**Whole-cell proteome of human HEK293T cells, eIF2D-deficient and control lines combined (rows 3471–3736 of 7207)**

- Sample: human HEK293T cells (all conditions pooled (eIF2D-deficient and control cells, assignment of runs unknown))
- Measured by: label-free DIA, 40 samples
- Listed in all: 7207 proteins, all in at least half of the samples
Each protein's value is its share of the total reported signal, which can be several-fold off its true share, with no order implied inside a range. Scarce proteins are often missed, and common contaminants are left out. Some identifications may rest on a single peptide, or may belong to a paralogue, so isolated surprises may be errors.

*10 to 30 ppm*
- ABCB8 Mitochondrial potassium channel ATP-binding subunit
- ABHD14B Putative protein-lysine deacylase ABHD14B
- ACTR8 Actin-related protein 8
- ADGRL2 Adhesion G protein-coupled receptor L2
- ADPGK ADP-dependent glucokinase
- AKAP8L A-kinase anchor protein 8-like
- ALDH1L2 Mitochondrial 10-formyltetrahydrofolate dehydrogenase
- ANKRD52 Serine/threonine-protein phosphatase 6 regulatory ankyrin repeat subunit C
- ANLN Anillin
- APBB1 Amyloid beta precursor protein binding family B member 1
- APPL1 DCC-interacting protein 13-alpha
- ARFGAP1 ADP-ribosylation factor GTPase-activating protein 1
- ARHGAP5 Rho GTPase-activating protein 5
- ARID2 AT-rich interactive domain-containing protein 2
- ARL10 ADP-ribosylation factor-like protein 10
- ARRB1 Beta-arrestin-1
- ASAH1 Acid ceramidase
- ASRGL1 Isoaspartyl peptidase/L-asparaginase
- ATG5 Autophagy protein 5
- AUH Methylglutaconyl-CoA hydratase, mitochondrial
- BABAM2 BRISC and BRCA1-A complex member 2
- BAG5 BAG family molecular chaperone regulator 5
- BAP1 Ubiquitin carboxyl-terminal hydrolase BAP1
- BAZ2A Bromodomain adjacent to zinc finger domain protein 2A
- BBLN Bublin coiled-coil protein
- BCAT2 Branched-chain-amino-acid aminotransferase, mitochondrial
- BCKDHB 2-oxoisovalerate dehydrogenase subunit beta, mitochondrial
- BCR Breakpoint cluster region protein
- BIRC5 Baculoviral IAP repeat-containing protein 5
- BIRC6 Dual E2 ubiquitin-conjugating enzyme/E3 ubiquitin-protein ligase BIRC6
- BTF3L4 Transcription factor BTF3 homolog 4
- CASP6 Caspase-6
- CASP7 Caspase-7
- CBFB Core-binding factor subunit beta
- CCNA2 Cyclin-A2
- CCNC Cyclin-C
- CDC16 Cell division cycle protein 16 homolog
- CDC6 Cell division control protein 6 homolog
- CELF1 CUGBP Elav-like family member 1
- CELSR3 Cadherin EGF LAG seven-pass G-type receptor 3
- CENPB Major centromere autoantigen B
- CENPU Centromere protein U
- CEP78 Centrosomal protein of 78 kDa
- CEP97 Centrosomal protein of 97 kDa
- CFDP1 Craniofacial development protein 1
- CHDH Choline dehydrogenase, mitochondrial
- CHMP4A Charged multivesicular body protein 4a
- CHST14 Carbohydrate sulfotransferase 14
- COMMD4 COMM domain-containing protein 4
- COMTD1 Catechol O-methyltransferase domain-containing protein 1
- COX19 Cytochrome c oxidase assembly protein COX19
- CPNE8 Copine-8
- CPS1 Carbamoyl-phosphate synthase [ammonia], mitochondrial
- CRAT Carnitine O-acetyltransferase
- CRIPT Cysteine-rich PDZ-binding protein
- CTSB Cathepsin B
- CTSC Dipeptidyl peptidase 1
- CUEDC2 CUE domain-containing protein 2
- CUL5 Cullin-5
- CUX1 Homeobox protein cut-like 1
- CWF19L2 CWF19-like protein 2
- DCP1A mRNA-decapping enzyme 1A
- DDA1 DET1- and DDB1-associated protein 1
- DENR Density-regulated protein
- DGCR8 Microprocessor complex subunit DGCR8
- DNAJC13 DnaJ homolog subfamily C member 13
- DPM3 Dolichol-phosphate mannosyltransferase subunit 3
- DYM Dymeclin
- EHD3 EH domain-containing protein 3
- EHMT2 Histone-lysine N-methyltransferase EHMT2
- ERCC2 General transcription and DNA repair factor IIH helicase subunit XPD
- EXOC1 Exocyst complex component 1
- EYA3 Protein phosphatase EYA3
- FAM89A Protein FAM89A
- FASTKD1 FAST kinase domain-containing protein 1, mitochondrial
- FBXO21 F-box only protein 21
- GABPA GA-binding protein alpha chain
- GDAP1 Ganglioside-induced differentiation-associated protein 1
- GMDS GDP-mannose 4,6 dehydratase
- GNG10 Guanine nucleotide-binding protein G(I)/G(S)/G(O) subunit gamma-10
- GSTZ1 Maleylacetoacetate isomerase
- GTPBP6 Putative GTP-binding protein 6
- HACL1 2-hydroxyacyl-CoA lyase 1
- HDAC6 Protein deacetylase HDAC6
- HINT3 Adenosine 5'-monophosphoramidase HINT3
- HIP1 Huntingtin-interacting protein 1
- IMPACT Protein IMPACT
- INTS9 Integrator complex subunit 9
- IQGAP3 Ras GTPase-activating-like protein IQGAP3
- ITCH/WWP1 E3 ubiquitin-protein ligase Itchy homolog
- ITGA5 Integrin alpha-5
- KCT2 Keratinocyte-associated transmembrane protein 2
- KDM1A Lysine-specific histone demethylase 1A
- KIDINS220 Kinase D-interacting substrate of 220 kDa
- KIF20A Kinesin-like protein KIF20A
- KIFC1 Kinesin-like protein KIFC1
- L3MBTL2 Lethal(3)malignant brain tumor-like protein 2
- LARP1B/LARP1 La-related protein 1B
- LCMT1 Leucine carboxyl methyltransferase 1
- LEMD2 LEM domain-containing protein 2
- LRRFIP1 Leucine-rich repeat flightless-interacting protein 1
- LRRFIP2 Leucine-rich repeat flightless-interacting protein 2
- LZIC Protein LZIC
- M6PR Cation-dependent mannose-6-phosphate receptor
- MAIP1 m-AAA protease-interacting protein 1, mitochondrial
- MALSU1 Mitochondrial assembly of ribosomal large subunit protein 1
- MAP2K2/MAP2K1 Dual specificity mitogen-activated protein kinase kinase 2
- MAPRE3 Microtubule-associated protein RP/EB family member 3
- MARK2 Serine/threonine-protein kinase MARK2
- MED16 Mediator of RNA polymerase II transcription subunit 16
- MED20 Mediator of RNA polymerase II transcription subunit 20
- MED30 Mediator of RNA polymerase II transcription subunit 30
- METTL25 Probable methyltransferase-like protein 25
- METTL2B tRNA N(3)-cytidine methyltransferase METTL2B
- MGA MAX gene-associated protein
- MKLN1 Muskelin
- MLYCD Malonyl-CoA decarboxylase, mitochondrial
- MON2 Protein MON2 homolog
- MORC3 MORC family CW-type zinc finger protein 3
- MPHOSPH8 M-phase phosphoprotein 8
- MSTO1 Protein misato homolog 1
- MTRR Methionine synthase reductase
- NAGK N-acetyl-D-glucosamine kinase
- NAGLU Alpha-N-acetylglucosaminidase
- NARS2 Asparaginyl-tRNA synthetase
- NCAM1 Neural cell adhesion molecule 1
- NCR3LG1 Natural cytotoxicity triggering receptor 3 ligand 1
- NEK7 Serine/threonine-protein kinase Nek7
- NIBAN2 Protein Niban 2
- NKAPD1 Uncharacterized protein NKAPD1
- NSD1 Histone-lysine N-methyltransferase, H3 lysine-36 specific
- NSD2 Histone-lysine N-methyltransferase NSD2
- NSUN5 28S rRNA (cytosine-C(5))-methyltransferase
- NUDT16/NUDT16L1 U8 snoRNA-decapping enzyme
- OGFR Opioid growth factor receptor
- ORMDL2 ORM1-like protein 2
- OTULIN Ubiquitin thioesterase otulin
- P3H4 Endoplasmic reticulum protein SC65
- PAPOLG Poly(A) polymerase gamma
- PBXIP1 Pre-B-cell leukemia transcription factor-interacting protein 1
- PDCL Phosducin-like protein
- PDF Peptide deformylase, mitochondrial
- PFDN4 Prefoldin subunit 4
- PHACTR4 Phosphatase and actin regulator 4
- PHC2 Polyhomeotic-like protein 2
- PHF10 PHD finger protein 10
- PHF5A PHD finger-like domain-containing protein 5A
- PHF8 Histone lysine demethylase PHF8
- PI4K2A Phosphatidylinositol 4-kinase type 2-alpha
- PKP2 Plakophilin-2
- PLGRKT Plasminogen receptor (KT)
- PLOD2 Procollagen-lysine,2-oxoglutarate 5-dioxygenase 2
- POLG DNA polymerase subunit gamma-1
- POLR3B DNA-directed RNA polymerase III subunit RPC2
- PPIF Peptidyl-prolyl cis-trans isomerase F, mitochondrial
- PPM1B Protein phosphatase 1B
- PPP1R9B Neurabin-2
- PPP6R1 Serine/threonine-protein phosphatase 6 regulatory subunit 1
- PPT1 Palmitoyl-protein thioesterase 1
- PRELID1 PRELI domain-containing protein 1, mitochondrial
- PRKAA1 5'-AMP-activated protein kinase catalytic subunit alpha-1
- PRKAB1 5'-AMP-activated protein kinase subunit beta-1
- PRKCD Protein kinase C delta type
- PTGR3 Prostaglandin reductase 3
- PTPN11 Tyrosine-protein phosphatase non-receptor type 11
- QNG1 Queuosine 5'-phosphate N-glycosylase/hydrolase
- QRICH1 Transcriptional regulator QRICH1
- QRSL1 Glutamyl-tRNA(Gln) amidotransferase subunit A, mitochondrial
- RAD51C DNA repair protein RAD51 homolog 3
- RAD54L2 Helicase ARIP4
- RALA Ras-related protein Ral-A
- RALGAPB Ral GTPase-activating protein subunit beta
- RBBP6 E3 ubiquitin-protein ligase RBBP6
- RBMX2 RNA-binding motif protein, X-linked 2
- RBSN Rabenosyn-5
- RCN2 Reticulocalbin-2
- RDH10 Retinol dehydrogenase 10
- RIC8A Chaperone Ric-8A
- RIMOC1 RAB7A-interacting MON1-CCZ1 complex subunit 1
- RIPK1 Receptor-interacting serine/threonine-protein kinase 1
- RMND1 Required for meiotic nuclear division protein 1 homolog
- RNF214 RING finger protein 214
- RNGTT mRNA-capping enzyme
- RPP14 Ribonuclease P protein subunit p14
- RPS19BP1 Active regulator of SIRT1
- RRM2B Ribonucleoside-diphosphate reductase subunit M2 B
- RSBN1L Lysine-specific demethylase RSBN1L
- S100A10 Protein S100-A10
- S100A11 Protein S100-A11
- SCAF1 Splicing factor, arginine/serine-rich 19
- SCAF11 Protein SCAF11
- SCOC Short coiled-coil protein
- SCYL1 N-terminal kinase-like protein
- SDR39U1 Epimerase family protein SDR39U1
- SEC11C Signal peptidase complex catalytic subunit SEC11C
- SEC23B Protein transport protein Sec23B
- SFSWAP Splicing factor, suppressor of white-apricot homolog
- SFXN4 Sideroflexin-4
- SGF29 SAGA-associated factor 29
- SH3GLB2 Endophilin-B2
- SIN3A Paired amphipathic helix protein Sin3a
- SLC38A2 Sodium-coupled neutral amino acid symporter 2
- SLC38A7 Sodium-coupled neutral amino acid transporter 7
- SLC39A10 Zinc transporter ZIP10
- SLU7 Pre-mRNA-splicing factor SLU7
- SMARCAL1 SWI/SNF-related matrix-associated actin-dependent regulator of chromatin subfamily A-like protein 1
- SNX4 Sorting nexin-4
- SNX8 Sorting nexin-8
- SPEM2 Uncharacterized protein SPEM2
- SPOUT1 28S rRNA (uridine-N(3))-methyltransferase
- SQLE Squalene monooxygenase
- SRSF2 Serine/arginine-rich splicing factor 2
- STK24 Serine/threonine-protein kinase 24
- STMN2 Stathmin-2
- STX10 Syntaxin-10
- STX8 Syntaxin-8
- SWAP70 Switch-associated protein 70
- TADA2A Transcriptional adapter 2-alpha
- TAF5L TAF5-like RNA polymerase II p300/CBP-associated factor-associated factor 65 kDa subunit 5L
- TARBP1 tRNA (guanosine(18)-2'-O)-methyltransferase TARBP1
- TASOR Protein TASOR
- TBK1 Serine/threonine-protein kinase TBK1
- TCF7L2/LEF1 Transcription factor 7-like 2
- TERF2IP Telomeric repeat-binding factor 2-interacting protein 1
- TEX44 Testis-expressed protein 44
- TFCP2 Alpha-globin transcription factor CP2
- THTPA Thiamine-triphosphatase
- TIGAR Fructose-2,6-bisphosphatase TIGAR
- TIMM10B Mitochondrial import inner membrane translocase subunit Tim10 B
- TMED7 Transmembrane emp24 domain-containing protein 7
- TNC Tenascin
- TOP3A DNA topoisomerase 3-alpha
- TRABD TraB domain-containing protein
- TRAF6 TNF receptor-associated factor 6
- TRIM11 E3 ubiquitin-protein ligase TRIM11
- TRMT6 tRNA (adenine(58)-N(1))-methyltransferase non-catalytic subunit TRM6
- TTC19 Tetratricopeptide repeat protein 19, mitochondrial
- TTI1 TELO2-interacting protein 1 homolog
- TXN2 Thioredoxin, mitochondrial
- UBE2Z Ubiquitin-conjugating enzyme E2 Z
- UBP1 Upstream-binding protein 1
- UBR1 E3 ubiquitin-protein ligase UBR1
- UBXN4 UBX domain-containing protein 4
- UQCC2 Ubiquinol-cytochrome c reductase complex assembly factor 2
- UTP11 Probable U3 small nucleolar RNA-associated protein 11
- UTP23 rRNA-processing protein UTP23 homolog
- VPS52 Vacuolar protein sorting-associated protein 52 homolog
- WARS2 Tryptophan--tRNA ligase, mitochondrial
- WASHC5 WASH complex subunit 5
- WDCP WD repeat and coiled-coil-containing protein
- WIPF2 WAS/WASL-interacting protein family member 2
- WRAP53 Telomerase Cajal body protein 1
- XRN1 5'-3' exoribonuclease 1
- YIF1B Protein YIF1B
- YIPF6 Protein YIPF6
- YTHDF1 YTH domain-containing family protein 1
- ZC3H18 Zinc finger CCCH domain-containing protein 18
- ZCCHC9 Zinc finger CCHC domain-containing protein 9
- ZER1 Protein zer-1 homolog
- ZNF106 Zinc finger protein 106
- ZNF148 Zinc finger protein 148
- ZNF629 Zinc finger protein 629
- ZNF768 Zinc finger protein 768
- ZNHIT2 Zinc finger HIT domain-containing protein 2
- ZWILCH Protein zwilch homolog
- ZZZ3 ZZ-type zinc finger-containing protein 3